Title: XP_017294923.1 (uncharacterized protein LOC108249815) in Kryptolebias marmoratus

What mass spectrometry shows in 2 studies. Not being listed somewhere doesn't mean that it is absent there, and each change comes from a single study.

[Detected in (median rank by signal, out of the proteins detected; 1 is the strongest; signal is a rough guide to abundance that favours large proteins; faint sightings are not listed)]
brain [rank 38 of 810 (1 study)]
forebrain [rank 55 of 1200 (1 study)]
liver [rank 63 of 800 (1 study)]
gonad [rank 52 of 370 (1 study)]